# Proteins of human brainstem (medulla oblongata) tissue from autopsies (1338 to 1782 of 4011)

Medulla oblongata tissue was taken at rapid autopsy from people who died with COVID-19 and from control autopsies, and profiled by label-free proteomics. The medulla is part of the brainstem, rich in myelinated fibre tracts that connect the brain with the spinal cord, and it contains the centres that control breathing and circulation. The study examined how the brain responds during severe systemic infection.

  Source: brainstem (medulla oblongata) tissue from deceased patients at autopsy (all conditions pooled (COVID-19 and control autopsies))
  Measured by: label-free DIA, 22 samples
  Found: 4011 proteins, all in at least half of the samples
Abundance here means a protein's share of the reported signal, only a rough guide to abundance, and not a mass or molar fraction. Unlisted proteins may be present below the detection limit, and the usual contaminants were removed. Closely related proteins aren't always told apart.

1338. APOO  50 ppm
1339. NDUFA8  50 ppm
1340. QPRT  50 ppm
1341. SAR1B  50 ppm, found in 21 of 22
1342. PDAP1  50 ppm
1343. CRP  50 ppm, found in 20 of 22
1344. PLBD2  50 ppm
1345. RPS11  50 ppm
1346. ACAA1  50 ppm
1347. AGK  50 ppm
1348. APBA1  50 ppm
1349. PPT1  50 ppm
1350. CDIPT  50 ppm, found in 21 of 22
1351. AAK1  50 ppm
1352. SLC32A1  50 ppm
1353. TNS1  50 ppm
1354. SACM1L  50 ppm
1355. TBCD  50 ppm
1356. ASMTL  49 ppm
1357. PTPRA  49 ppm
1358. RPL36AL  49 ppm
1359. NAXE  49 ppm
1360. PLIN3  49 ppm
1361. DCTN2  49 ppm
1362. CLIP2  49 ppm
1363. NIT1  49 ppm
1364. RCC1  49 ppm, found in 14 of 22
1365. PSMD3  49 ppm
1366. HARS1  49 ppm
1367. FARSB  49 ppm
1368. MYH14  48 ppm
1369. CLASP2  48 ppm
1370. PMVK  48 ppm
1371. PABPC1  48 ppm
1372. CRTAC1  48 ppm
1373. APOOL  48 ppm
1374. PPME1  48 ppm
1375. TMEM160  48 ppm
1376. PDIA4  48 ppm
1377. TBC1D17  48 ppm
1378. COL18A1  48 ppm
1379. CD63  48 ppm, found in 16 of 22
1380. COPA  48 ppm
1381. AP1M1  48 ppm
1382. CLEC2L  48 ppm
1383. COX7A2L  48 ppm
1384. NDUFB1  48 ppm
1385. MBLAC2  48 ppm
1386. ATAT1  47 ppm
1387. KLC1  47 ppm
1388. AMPD2  47 ppm
1389. SF3B3  47 ppm
1390. CTTN  47 ppm
1391. KIF5B  47 ppm
1392. GSPT1/GSPT2  47 ppm
1393. ITGA6  47 ppm
1394. ESYT1  47 ppm
1395. PACSIN2  47 ppm
1396. SLC8A2  47 ppm
1397. AHNAK2  47 ppm
1398. TWF1  47 ppm
1399. CKAP5  47 ppm
1400. DDOST  47 ppm
1401. SCAMP5  47 ppm, found in 19 of 22
1402. DUSP15  47 ppm
1403. GCLM  47 ppm
1404. ETFDH  47 ppm
1405. GAPVD1  47 ppm
1406. MYO5C/MYO5A  47 ppm
1407. DBN1  47 ppm
1408. ABR  47 ppm
1409. EIF4G2  46 ppm
1410. NID1  46 ppm
1411. GAD1  46 ppm, found in 21 of 22
1412. PDLIM5  46 ppm
1413. SERPINB9  46 ppm
1414. MBOAT7  46 ppm
1415. PSME2  46 ppm
1416. FDXR  46 ppm
1417. PSMF1  46 ppm
1418. TOM1L2  46 ppm
1419. MFN2  46 ppm
1420. ARPC5L  46 ppm
1421. ARL2  46 ppm
1422. ARPC3  46 ppm
1423. TSFM  46 ppm
1424. EIF4H  46 ppm
1425. PPAT  46 ppm
1426. SRSF2  46 ppm
1427. ARMC1  45 ppm
1428. AP3B2  45 ppm
1429. DNAJC11  45 ppm
1430. NRBP2  45 ppm
1431. LGI1  45 ppm
1432. PSMD13  45 ppm
1433. ARHGEF6  45 ppm
1434. PREB  45 ppm
1435. ARL1  45 ppm
1436. FERMT2  45 ppm
1437. DNAJA1  45 ppm
1438. TMX1  45 ppm
1439. SEPTIN6  45 ppm
1440. EPRS1  45 ppm
1441. WIPI2  45 ppm
1442. REXO2  45 ppm
1443. CAMK2B  45 ppm
1444. FNTA  45 ppm
1445. FSD1  45 ppm
1446. TTC1  45 ppm
1447. GRPEL1  45 ppm
1448. RPL34  45 ppm
1449. PPP5C  45 ppm
1450. MPP1  45 ppm
1451. VPS18  45 ppm
1452. MLEC  44 ppm
1453. ATPAF1  44 ppm
1454. TAPBP  44 ppm
1455. CPQ  44 ppm
1456. CMBL  44 ppm
1457. SMS  44 ppm
1458. KIF5C  44 ppm
1459. CTBP2/CTBP1  44 ppm, found in 21 of 22
1460. AGPAT5  44 ppm
1461. ATP1B3  44 ppm
1462. ATAD3B/ATAD3A  44 ppm
1463. ORM2  44 ppm, found in 20 of 22
1464. PREPL  44 ppm
1465. PRPSAP1  44 ppm
1466. AP3D1  44 ppm
1467. RPL36  44 ppm
1468. PEX5L  44 ppm
1469. MAP2K2  44 ppm
1470. CYRIA  44 ppm
1471. VPS26B  44 ppm
1472. MATR3  44 ppm
1473. BAX  43 ppm
1474. FABP1  43 ppm, found in 12 of 22
1475. LSS  43 ppm
1476. PDCD6  43 ppm
1477. TMX3  43 ppm
1478. DNAJB2  43 ppm
1479. PSPH  43 ppm
1480. LRRC47  43 ppm
1481. XPNPEP1  43 ppm
1482. ERO1A  43 ppm
1483. PRDX4  43 ppm
1484. ITGAV  43 ppm
1485. ITPKB  43 ppm
1486. INPP1  43 ppm
1487. DAAM2  43 ppm
1488. HNRNPH2  43 ppm
1489. CTBP1  43 ppm
1490. CIRBP  43 ppm, found in 17 of 22
1491. SLC2A3  43 ppm
1492. RAB39B  43 ppm
1493. SAR1A  43 ppm
1494. CHCHD3  43 ppm
1495. GYS1  43 ppm
1496. TMEM43  43 ppm
1497. PLAAT3  43 ppm
1498. SNX12  43 ppm
1499. SPTBN2  43 ppm
1500. EIF3B  43 ppm
1501. SULT1A1  43 ppm
1502. DHCR7  43 ppm
1503. SFXN5  43 ppm
1504. PPP1R14A  42 ppm
1505. ACADS  42 ppm
1506. DCTN6  42 ppm
1507. SRSF7  42 ppm
1508. SLC6A1  42 ppm
1509. ROGDI  42 ppm
1510. SERPING1  42 ppm
1511. MAT2B  42 ppm
1512. SCD5  42 ppm
1513. XPOT  42 ppm
1514. NIT2  42 ppm
1515. RTCA  42 ppm
1516. IGKV3-20  42 ppm, found in 19 of 22
1517. SNX6  42 ppm
1518. NT5C2  42 ppm
1519. STOML2  42 ppm
1520. NRAS/HRAS  42 ppm
1521. PDIA6  42 ppm
1522. MOB4  42 ppm, found in 21 of 22
1523. SCIN  42 ppm
1524. NME3  42 ppm
1525. CMAS  42 ppm
1526. WDR7  42 ppm
1527. PLCXD3  42 ppm
1528. PAIP1  41 ppm
1529. APPL2  41 ppm
1530. RAB31  41 ppm
1531. TNC  41 ppm
1532. CRIP2  41 ppm
1533. ABHD14B  41 ppm
1534. FLNB  41 ppm
1535. COPS5  41 ppm
1536. BROX  41 ppm
1537. ACOT9  41 ppm
1538. CSNK2A1  41 ppm
1539. CNTFR  41 ppm
1540. MACF1  41 ppm
1541. SHISA4  41 ppm, found in 21 of 22
1542. HLA-B  41 ppm
1543. ARHGAP1  41 ppm
1544. ERMP1  41 ppm
1545. GALC  41 ppm
1546. VPS16  41 ppm
1547. TPD52L1  41 ppm
1548. MYH11  41 ppm
1549. RAP2B  41 ppm
1550. OXR1  41 ppm
1551. IGSF1  40 ppm
1552. GNL1  40 ppm
1553. BAG3  40 ppm
1554. EIF3J  40 ppm
1555. NANS  40 ppm
1556. ETHE1  40 ppm
1557. PGRMC2  40 ppm
1558. ISYNA1  40 ppm, found in 21 of 22
1559. GALM  40 ppm
1560. AOC3  40 ppm, found in 21 of 22
1561. SLC27A1  40 ppm
1562. QNG1  40 ppm
1563. PSMC3  40 ppm
1564. PICALM  40 ppm
1565. SNTB1  40 ppm
1566. ISG15  40 ppm, found in 20 of 22
1567. RRAGA  40 ppm
1568. CAV1  40 ppm
1569. PDCD10  40 ppm
1570. RANBP1  40 ppm, found in 21 of 22
1571. PEF1  40 ppm
1572. MT-CYB  40 ppm
1573. UBE2O  40 ppm
1574. CSDE1  40 ppm
1575. DLG1  40 ppm
1576. GLRX3  40 ppm
1577. VARS1  40 ppm
1578. SYT7  40 ppm
1579. ACSBG1  40 ppm
1580. PSMC6  40 ppm
1581. LAMA2  40 ppm
1582. VWA5A  40 ppm
1583. APOA1  40 ppm
1584. CNN3  40 ppm
1585. USP9X  40 ppm
1586. TNPO1  40 ppm
1587. UBA6  40 ppm
1588. MYDGF  40 ppm
1589. MTM1  39 ppm
1590. GNB5  39 ppm
1591. ICAM1  39 ppm
1592. LARS2  39 ppm
1593. CAB39L  39 ppm
1594. RARS1  39 ppm
1595. ASPA  39 ppm
1596. LMAN2  39 ppm
1597. ADPRS  39 ppm
1598. PLCB1  39 ppm
1599. NDUFS8  39 ppm
1600. MPP2  39 ppm
1601. BCAT1  39 ppm
1602. UBE2K  39 ppm
1603. POR  39 ppm
1604. DNAJB4  39 ppm
1605. QARS1  39 ppm
1606. ASRGL1  39 ppm
1607. PSMD1  39 ppm
1608. VPS4A  39 ppm
1609. NDUFA5  39 ppm
1610. DBNL  39 ppm
1611. PDE6D  38 ppm
1612. SLC30A9  38 ppm
1613. SLC25A22  38 ppm
1614. DPP3  38 ppm
1615. ATP2B3  38 ppm
1616. ANK3  38 ppm
1617. TMEM11  38 ppm
1618. PDK3  38 ppm
1619. PPP4C/PPP2CB/PPP2CA  38 ppm
1620. PHKB  38 ppm
1621. TMEM163  38 ppm
1622. PSMD11  38 ppm
1623. ANXA3  38 ppm
1624. ABI1  38 ppm
1625. STXBP5  38 ppm
1626. NFS1  38 ppm
1627. RP2  38 ppm
1628. PPIL1  38 ppm
1629. PSMB9  38 ppm
1630. NID2  38 ppm
1631. MYL12B/MYL12A  38 ppm
1632. ZDHHC20  38 ppm
1633. PSMD2  38 ppm
1634. PODXL  38 ppm
1635. SCRN2  38 ppm
1636. SV2B  38 ppm
1637. LCMT1  38 ppm
1638. TWF2  38 ppm
1639. STMN2  37 ppm
1640. PRKCG  37 ppm
1641. PPP2R5D  37 ppm
1642. RABL6  37 ppm
1643. CAPN5  37 ppm
1644. AGPAT3  37 ppm
1645. FSD1L  37 ppm
1646. FKBP8  37 ppm
1647. ARMC10  37 ppm
1648. GSK3A  37 ppm
1649. MAN2C1  37 ppm, found in 21 of 22
1650. DNPEP  37 ppm
1651. NT5C  37 ppm, found in 20 of 22
1652. CD200  37 ppm
1653. TFAM  37 ppm
1654. COPB2  37 ppm
1655. UQCRB  37 ppm
1656. PITPNB  37 ppm
1657. AK2  37 ppm
1658. TRIM3  37 ppm
1659. RPS15  37 ppm, found in 21 of 22
1660. SLC8A1  37 ppm
1661. GSK3B  37 ppm
1662. RHOT1  37 ppm
1663. UBL3  37 ppm
1664. DMXL2  37 ppm
1665. EHD2  37 ppm
1666. EIF4E  37 ppm
1667. SYNCRIP  37 ppm
1668. ATP8A1  37 ppm
1669. RPS24  37 ppm
1670. PSMD7  37 ppm
1671. GM2A  36 ppm, found in 20 of 22
1672. HINT2  36 ppm
1673. C4B  36 ppm, found in 21 of 22
1674. HINT3  36 ppm
1675. TMEM35A  36 ppm
1676. DGLUCY  36 ppm, found in 15 of 22
1677. XPO7  36 ppm
1678. VPS45  36 ppm
1679. ACSS1  36 ppm
1680. SULT4A1  36 ppm
1681. FECH  36 ppm
1682. HIP1R  36 ppm
1683. XPO1  36 ppm
1684. HGS  36 ppm
1685. ACO1  36 ppm
1686. EIF3E  36 ppm
1687. TOMM40  36 ppm
1688. IDI1  35 ppm
1689. GNPDA2  35 ppm
1690. UGT8  35 ppm
1691. CD82  35 ppm
1692. ERP29  35 ppm
1693. ARCN1  35 ppm
1694. EMC1  35 ppm
1695. DYNLRB1  35 ppm
1696. NDUFA6  35 ppm, found in 21 of 22
1697. P2RY12  35 ppm
1698. SLC25A24  35 ppm
1699. FAF2  35 ppm
1700. SLC16A1  35 ppm
1701. ATP5IF1  35 ppm
1702. HDGF  35 ppm
1703. BCKDHB  35 ppm
1704. ACAD9  35 ppm
1705. DOCK1  35 ppm
1706. SNX5  35 ppm
1707. PHYHIP  34 ppm
1708. RPS28  34 ppm, found in 16 of 22
1709. EMD  34 ppm
1710. SNAP23  34 ppm
1711. WDR13  34 ppm
1712. MESD  34 ppm
1713. ATAD3A  34 ppm
1714. HNRNPH3  34 ppm
1715. IPO5  34 ppm
1716. LAMA5  34 ppm
1717. ZFYVE21  34 ppm
1718. ADAM23  34 ppm
1719. ALDH3A2  34 ppm
1720. DST  34 ppm
1721. HM13  34 ppm
1722. TMED9  34 ppm
1723. LASP1  34 ppm
1724. TMED2  34 ppm, found in 21 of 22
1725. IGLON5  34 ppm
1726. TFRC  34 ppm
1727. NAE1  34 ppm
1728. PSMD12  34 ppm
1729. PHYHD1  34 ppm
1730. ACTR10  34 ppm
1731. MAP2K4  34 ppm
1732. STBD1  34 ppm
1733. ACSL1  34 ppm
1734. MECP2  34 ppm
1735. RRAS  34 ppm
1736. TSPAN15  34 ppm
1737. HLA-C  34 ppm, found in 19 of 22
1738. TOLLIP  33 ppm
1739. HMGB2  33 ppm
1740. IMPDH2  33 ppm
1741. ATP9A  33 ppm
1742. ECI1  33 ppm
1743. CAVIN1  33 ppm
1744. PRKACB  33 ppm
1745. DNAJA4  33 ppm
1746. PPM1B  33 ppm
1747. CPLX2  33 ppm
1748. LIPA  33 ppm, found in 21 of 22
1749. PSMB7  33 ppm
1750. LRRC57  33 ppm
1751. CHDH  33 ppm
1752. FARSA  33 ppm
1753. CUL2  33 ppm
1754. DDX6  33 ppm
1755. CTPS2  33 ppm
1756. CAST  33 ppm
1757. PTGES2  33 ppm
1758. LIMS1  33 ppm
1759. RPA2  33 ppm, found in 21 of 22
1760. MTSS2  33 ppm
1761. PAK2  33 ppm
1762. GFUS  32 ppm
1763. KPNA6  32 ppm
1764. S100A4  32 ppm
1765. F3  32 ppm, found in 19 of 22
1766. LAMTOR1  32 ppm
1767. PSMD4  32 ppm
1768. CHMP1B  32 ppm
1769. PSMD8  32 ppm
1770. HDAC2  32 ppm
1771. DAD1  32 ppm
1772. MAP7D2  32 ppm
1773. LRP1  32 ppm
1774. ESYT2  32 ppm
1775. SEC31A  32 ppm
1776. USP7  32 ppm
1777. MARS1  32 ppm
1778. CTNNA1  32 ppm
1779. CISD2  32 ppm
1780. FBN1  32 ppm
1781. CPNE1  32 ppm
1782. PRKDC  32 ppm